== Mitochondrial import inner membrane translocase subunit Tim9 (TIM9) in Oryza sativa ==

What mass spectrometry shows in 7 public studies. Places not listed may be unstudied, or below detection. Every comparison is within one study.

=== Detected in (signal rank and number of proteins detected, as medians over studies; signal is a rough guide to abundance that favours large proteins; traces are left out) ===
- anther  rank 930 of 2000 (1 study)
- cultured cells  rank 1000 of 1900 (1 study)
- leaf  rank 2200 of 6200 (3 studies, 900 to 3400)
- shoot  rank 1900 of 4300 (1 study)
- shoot (Oryza sativa with Rhizoctonia solani)  rank 2000 of 4300 (1 study)
- seed  rank 3800 of 6000 (1 study)

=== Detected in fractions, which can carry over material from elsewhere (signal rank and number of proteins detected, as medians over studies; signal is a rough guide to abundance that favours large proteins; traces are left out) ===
- shoot, extracellular vesicles  rank 1000 of 3900 (1 study)
- shoot, extracellular vesicles (Oryza sativa with Rhizoctonia solani)  rank 940 of 3300 (1 study)